Title: APLP1 (Amyloid beta like protein 1), Macaca mulatta

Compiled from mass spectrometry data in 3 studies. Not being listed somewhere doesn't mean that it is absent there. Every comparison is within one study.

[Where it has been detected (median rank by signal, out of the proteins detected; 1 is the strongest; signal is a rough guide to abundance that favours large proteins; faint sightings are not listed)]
• cerebrospinal fluid | no. 35 of 750 (1 study)
• superior temporal gyrus | no. 2100 of 6000 (1 study)
• supramarginal gyrus | no. 2800 of 6200 (1 study)

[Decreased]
• aqueous humor of rhesus macaques with porcine corneal xenografts | rejection ongoing vs surviving non-rejected graft | 2.1x (n=5)